Title: alanine--glyoxylate transaminase (VIT_06s0009g03740), Vitis vinifera [F6HA09]

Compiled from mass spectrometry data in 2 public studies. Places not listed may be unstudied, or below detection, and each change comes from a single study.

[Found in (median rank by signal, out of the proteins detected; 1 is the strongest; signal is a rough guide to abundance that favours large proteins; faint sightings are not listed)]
leaf (Vitis vinifera with Grapevine red blotch virus) — #56 of 3000 (1 study)
leaf — #59 of 2900 (1 study)
young leaf — #59 of 2400 (1 study)
young leaf (Vitis vinifera with Grapevine red blotch virus) — #67 of 2400 (1 study)
leaf petiole (Vitis vinifera with Grapevine red blotch virus) — #940 of 4000 (1 study)
leaf petiole — #1200 of 3900 (1 study)
berry skin — #620 of 940 (1 study)